VITISV_023565, Chlorophyll a-b binding protein, chloroplastic, Vitis vinifera [A5B523]

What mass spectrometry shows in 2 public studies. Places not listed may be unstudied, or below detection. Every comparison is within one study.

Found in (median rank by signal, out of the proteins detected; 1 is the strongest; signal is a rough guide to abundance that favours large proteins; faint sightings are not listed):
  young leaf — rank 22 of 2400 (1 study)
  young leaf (Vitis vinifera with Grapevine red blotch virus) — rank 24 of 2400 (1 study)
  leaf — rank 52 of 2900 (1 study)
  leaf (Vitis vinifera with Grapevine red blotch virus) — rank 55 of 3000 (1 study)
  leaf petiole — rank 83 of 3900 (1 study)
  leaf petiole (Vitis vinifera with Grapevine red blotch virus) — rank 140 of 4000 (1 study)
  berry skin (Vitis vinifera with Vitis berlandieri with Vitis riparia) — rank 89 of 1000 (1 study)
  berry skin — rank 100 of 1000 (1 study)
  berry skin (Vitis vinifera with Vitis labrusca) — rank 110 of 820 (1 study)